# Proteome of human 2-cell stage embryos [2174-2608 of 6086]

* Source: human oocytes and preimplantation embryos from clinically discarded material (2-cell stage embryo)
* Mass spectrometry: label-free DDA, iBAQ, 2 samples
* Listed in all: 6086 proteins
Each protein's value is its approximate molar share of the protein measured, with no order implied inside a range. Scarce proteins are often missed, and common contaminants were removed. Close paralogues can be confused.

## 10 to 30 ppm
AACS [Q86V21]; ABCF1 [Q8NE71]; ABCF2 [Q9UG63]; ADD1 [P35611]; ADPRS [Q9NX46]; ALDH2 [P05091]; AP2S1 [P53680]; ASL [P04424]; BCKDHB [P21953]; BIRC2 [Q13490]; C6orf120 [Q7Z4R8]; C8orf33 [Q9H7E9]; CARM1 [Q86X55]; CARS2 [Q9HA77]; CBS [P35520]; CCM2 [Q9BSQ5]; CD81 [P60033]; CDC23 [Q9UJX2]; CDK13 [Q14004]; CDK5RAP2 [Q96SN8]; CHMP5 [Q9NZZ3]; COQ7 [Q99807]; CTNNB1 [P35222]; DDRGK1 [Q96HY6]; DHRS7 [Q9Y394]; DHX36 [Q9H2U1]; DNAJC1 [Q96KC8]; DOP1B [Q9Y3R5]; EDC4 [Q6P2E9].
EIF4G1 [Q04637]; EMC7 [Q9NPA0]; ENDOD1 [O94919]; EPB41L3 [Q9Y2J2]; ERBIN [Q96RT1]; FARS2 [O95363]; FUNDC2 [Q9BWH2]; G3BP1 [Q13283]; GAR1 [Q9NY12]; GBF1 [Q92538]; GLDC [P23378]; GMPPA [Q96IJ6]; GOPC [Q9HD26]; GOSR2 [O14653]; GPAT4 [Q86UL3]; GSK3B [P49841]; GUK1 [Q16774]; HACD2 [Q6Y1H2]; HOOK3 [Q86VS8]; HSCB [Q8IWL3]; HUWE1 [Q7Z6Z7]; HYPK [Q9NX55]; ILF2 [Q12905]; KIF2C [Q99661]; KLHL12 [Q53G59]; KLHL25 [Q9H0H3]; LAMC1 [P11047]; LAMP1 [P11279]; LDLRAP1 [Q5SW96].
LHFPL2 [Q6ZUX7]; MAN1B1 [Q9UKM7]; MAP2K4 [P45985]; MAP2K6 [P52564]; MLST8 [Q9BVC4]; MMAB [Q96EY8]; MMS19 [Q96T76]; MOB4 [Q9Y3A3]; MOCS2 [O96007]; MOGS [Q13724]; MPHOSPH10 [O00566]; MRPL41 [Q8IXM3]; MRPS6 [P82932]; NDUFAF3 [Q9BU61]; NME7 [Q9Y5B8]; NOCT [Q9UK39]; OSBPL9 [Q96SU4]; PCDH11X/PCDH11Y [Q9BZA7]; PEX11B [O96011]; PHF5A [Q7RTV0]; PLEC [Q15149]; PMPCA [Q10713]; PNPT1 [Q8TCS8]; POGLUT3 [Q7Z4H8]; POLD2 [P49005]; PPID [Q08752]; PPP6R1 [Q9UPN7]; PREPL [Q4J6C6]; PRKDC [P78527].
PSMF1 [Q92530]; PSPC1 [Q8WXF1]; PTK2 [Q05397]; QARS1 [P47897]; RABL6 [Q3YEC7]; RARS2 [Q5T160]; RGS7 [P49802]; RHOT1 [Q8IXI2]; RPIA [P49247]; RPS6KA3 [P51812]; SAMHD1 [Q9Y3Z3]; SDCBP [O00560]; SEC23IP [Q9Y6Y8]; SELENOI [Q9C0D9]; SELENOM [Q8WWX9]; SENP6 [Q9GZR1]; SFSWAP [Q12872]; SH3GL1 [Q99961]; SKA1 [Q96BD8]; SLC35A2 [P78381]; SMC2 [O95347]; SNX1 [Q13596]; SPRYD4 [Q8WW59]; SPRYD7 [Q5W111]; SPTLC1 [O15269]; SRBD1 [Q8N5C6]; SRSF5 [Q13243]; SSB [P05455]; SSRP1 [Q08945].
STMN2 [Q93045]; STT3A [P46977]; STX12 [Q86Y82]; STX16 [O14662]; TBRG4 [Q969Z0]; TESK1 [Q15569]; TFAM [Q00059]; THOC3 [Q96J01]; TIGAR [Q9NQ88]; TIPRL [O75663]; TRAPPC11 [Q7Z392]; TRAPPC13 [A5PLN9]; TRMT1L [Q7Z2T5]; TRRAP [Q9Y4A5]; USP10 [Q14694]; UXS1 [Q8NBZ7]; VCPIP1 [Q96JH7]; VPS33B [Q9H267]; VPS41 [P49754]; VRK1 [Q99986]; XPNPEP1 [Q9NQW7]; YAP1 [P46937]; YIF1A [O95070]; YTHDF2 [Q9Y5A9]; ZC3H14 [Q6PJT7]; ZFAND5 [O76080]; ZMYND8 [Q9ULU4]; ZNF143 [P52747]; ZW10 [O43264].

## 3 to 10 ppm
AARS2 [Q5JTZ9]; ABCB8 [Q9NUT2]; ABHD11 [Q8NFV4]; ABLIM1 [O14639]; ACBD3 [Q9H3P7]; ACTL6A [O96019]; ACTMAP [Q5BKX5]; ACTR10 [Q9NZ32]; ADA [P00813]; ADAM22 [Q9P0K1]; ADPRH [P54922]; AFDN [P55196]; AFG1L [Q8WV93]; AKAP12 [Q02952]; ALG1 [Q9BT22]; ALKBH3 [Q96Q83]; ANAPC2 [Q9UJX6]; ANKRD39 [Q53RE8]; AP3S1 [Q92572]; ARFGAP3 [Q9NP61]; ARFIP1 [P53367]; ARFIP2 [P53365]; ARL8A [Q96BM9].
ARMCX1 [Q9P291]; ASPH [Q12797]; ATG16L1 [Q676U5]; ATG4B [Q9Y4P1]; ATP1B1 [P05026]; ATXN2L [Q8WWM7]; AURKB [Q96GD4]; BAG5 [Q9UL15]; BAIAP2L1 [Q9UHR4]; BARD1 [Q99728]; BCL7B [Q9BQE9]; C2CD5 [Q86YS7]; C8orf82 [Q6P1X6]; CAMKK1 [Q8N5S9]; CAP2 [P40123]; CASP8 [Q14790]; CAST [P20810]; CBLN1 [P23435]; CBR1 [P16152]; CBX3 [Q13185]; CCDC51 [Q96ER9]; CCDC90B [Q9GZT6]; CCND3 [P30281].
CD9 [P21926]; CDC20 [Q12834]; CDT1 [Q9H211]; CEP250 [Q9BV73]; CEP290 [O15078]; CERS2 [Q96G23]; CERS6 [Q6ZMG9]; CIAO2A [Q9H5X1]; CIRBP [Q14011]; CLIP1 [P30622]; CLU [P10909]; CNOT11 [Q9UKZ1]; COASY [Q13057]; COIL [P38432]; COX7A2L [O14548]; CSRP2 [Q16527]; CTBP1 [Q13363]; CXXC1 [Q9P0U4]; CYLD [Q9NQC7]; CYP2S1 [Q96SQ9]; DAGLB [Q8NCG7]; DCTN5 [Q9BTE1]; DDI2 [Q5TDH0].
DDX51 [Q8N8A6]; DENND10/DENND10P1 [Q8TCE6]; DEPDC7 [Q96QD5]; DFFB [O76075]; DGLUCY [Q7Z3D6]; DHX38 [Q92620]; DNAJC5 [Q9H3Z4]; DPCD [Q9BVM2]; DPYSL3 [Q14195]; DSCC1 [Q9BVC3]; DTNBP1 [Q96EV8]; EHHADH [Q08426]; EIF2B3 [Q9NR50]; EIF3A [Q14152]; EMC1 [Q8N766]; ERGIC1 [Q969X5]; EXOSC1 [Q9Y3B2]; FADS3 [Q9Y5Q0]; FAHD1 [Q6P587]; FAM171A2 [A8MVW0]; FAM32A [Q9Y421]; FBXO27 [Q8NI29]; FBXW4 [P57775].
FERRY3 [Q9NQ89]; FGFR1 [P11362]; FIBP [O43427]; FSD1 [Q9BTV5]; GAPVD1 [Q14C86]; GFOD1 [Q9NXC2]; GFPT2 [O94808]; GGPS1 [O95749]; GIGYF2 [Q6Y7W6]; GIPC2 [Q8TF65]; GIT1 [Q9Y2X7]; GLG1 [Q92896]; GNA13 [Q14344]; GNG3 [P63215]; GORASP2 [Q9H8Y8]; GREB1 [Q4ZG55]; GRHL2 [Q6ISB3]; GSTM1 [P09488]; GTF2E2 [P29084]; H1-1 [Q02539]; HEXA [P06865]; HIGD2A [Q9BW72]; HNRNPC/HNRNPCL4/HNRNPCL1/… [P07910].
HOOK1 [Q9UJC3]; HSBP1 [O75506]; HSDL2 [Q6YN16]; IFT27 [Q9BW83]; IKBKB [O14920]; ILF3 [Q12906]; IMPDH1 [P20839]; KCTD15 [Q96SI1]; KDELR1/KDELR2 [P24390]; KIF23 [Q02241]; KLC1 [Q07866]; KLHL7 [Q8IXQ5]; LARP1 [Q6PKG0]; LEMD2 [Q8NC56]; LENG1 [Q96BZ8]; LGALS3 [P17931]; LIN28A [Q9H9Z2]; LIPT2 [A6NK58]; LRIF1 [Q5T3J3]; LRRN1 [Q6UXK5]; LSS [P48449]; MAGT1 [Q9H0U3]; MAIP1 [Q8WWC4].
MARK2 [Q7KZI7]; MAT1A [Q00266]; MCM3 [P25205]; MCM6 [Q14566]; MED10 [Q9BTT4]; MEST [Q5EB52]; METTL26 [Q96S19]; METTL4 [Q8N3J2]; MKNK1 [Q9BUB5]; MMAA [Q8IVH4]; MOB1B [Q7L9L4]; MOCS1 [Q9NZB8]; MRPL49 [Q13405]; MRPS25 [P82663]; MSH6 [P52701]; MSRA [Q9UJ68]; MTBP [Q96DY7]; MTERF1 [Q99551]; MTFP1 [Q9UDX5]; MTHFD1L [Q6UB35]; MTMR1 [Q13613]; MYO1E [Q12965]; MYO5A [Q9Y4I1].
NAMPT [P43490]; NARS2 [Q96I59]; NCK1 [P16333]; NCKAP5L [Q9HCH0]; NDUFA11 [Q86Y39]; NDUFAF4 [Q9P032]; NDUFB5 [O43674]; NEK6 [Q9HC98]; NONO [Q15233]; NOP58 [Q9Y2X3]; NTMT1 [Q9BV86]; NUDT1 [P36639]; NUMA1 [Q14980]; NUMB [P49757]; NUP35 [Q8NFH5]; NUP37 [Q8NFH4]; NUP54 [Q7Z3B4]; OCRL [Q01968]; OGFOD1 [Q8N543]; ORC4 [O43929]; OSCP1 [Q8WVF1]; PABPC1L [Q4VXU2]; PAFAH2 [Q99487].
PAMR1 [Q6UXH9]; PARD3 [Q8TEW0]; PCYT1A [P49585]; PDP1 [Q9P0J1]; PGAP6 [Q9HCN3]; PGPEP1 [Q9NXJ5]; PHKA1 [P46020]; PICALM [Q13492]; PLK1 [P53350]; PNISR [Q8TF01]; PNKD [Q8N490]; POLE [Q07864]; POLG [P54098]; POLR1E [Q9GZS1]; POMK [Q9H5K3]; POP5 [Q969H6]; PPP2R5D [Q14738]; PRIM1 [P49642]; PRKACA [P17612]; PRKCI [P41743]; PSMG2 [Q969U7]; PTRH2 [Q9Y3E5]; PTTG1/PTTG2/PTTG3P [O95997].
PUF60 [Q9UHX1]; RAB5C [P51148]; RAP1GDS1 [P52306]; RBM12 [Q9NTZ6]; RBM4 [Q9BWF3]; RFC3 [P40938]; RNASET2 [O00584]; RNF14 [Q9UBS8]; RNFT2 [Q96EX2]; RPS24 [P62847]; RRP8 [O43159]; RTKN2 [Q8IZC4]; RUFY3 [Q7L099]; SDHC [Q99643]; SELENON [Q9NZV5]; SEPTIN8 [Q92599]; SF1 [Q15637]; SF3B2 [Q13435]; SFXN5 [Q8TD22]; SGTA [O43765]; SKP2 [Q13309]; SLC30A3 [Q99726]; SLC35B2 [Q8TB61].
SLC39A14 [Q15043]; SMARCA4 [P51532]; SMC5 [Q8IY18]; SMIM19 [Q96E16]; SMPDL3B [Q92485]; SMYD5 [Q6GMV2]; SNRPB [P14678]; SNRPC [P09234]; SPTBN1 [Q01082]; SRP19 [P09132]; SRP72 [O76094]; SRPRA [P08240]; SRXN1 [Q9BYN0]; SSR1 [P43307]; STK39 [Q9UEW8]; STXBP3 [O00186]; SUGP2 [Q8IX01]; SYNE1 [Q8NF91]; SYNJ1 [O43426]; TAF10 [Q12962]; TAMM41 [Q96BW9]; TANK [Q92844]; TARBP1 [Q13395].
THOP1 [P52888]; TIAL1 [Q01085]; TIMM10 [P62072]; TIMM22 [Q9Y584]; TIMM29 [Q9BSF4]; TLN2 [Q9Y4G6]; TM9SF3 [Q9HD45]; TM9SF4 [Q92544]; TMA7 [Q9Y2S6]; TMEM63B [Q5T3F8]; TMPO [P42166]; TNPO2 [O14787]; TRIP4 [Q15650]; TRMT112 [Q9UI30]; TUBB [P07437]; TUBGCP6 [Q96RT7]; TXNL4A [P83876]; UBE3D [Q7Z6J8]; UFD1 [Q92890]; UTP14A [Q9BVJ6]; UTP20 [O75691]; VAV1 [P15498]; VMA12 [Q8N511].
VPS26B [Q4G0F5]; VPS37A [Q8NEZ2]; WASHC2C [Q9Y4E1]; WDR19 [Q8NEZ3]; WDR41 [Q9HAD4]; WDR77 [Q9BQA1]; YARS1 [P54577]; YIF1B [Q5BJH7]; ZC3H15 [Q8WU90]; ZC3HC1 [Q86WB0]; ZFAND1 [Q8TCF1]; ZNF146 [Q15072]; ZNF286A [Q9HBT8]; ZPR1 [O75312].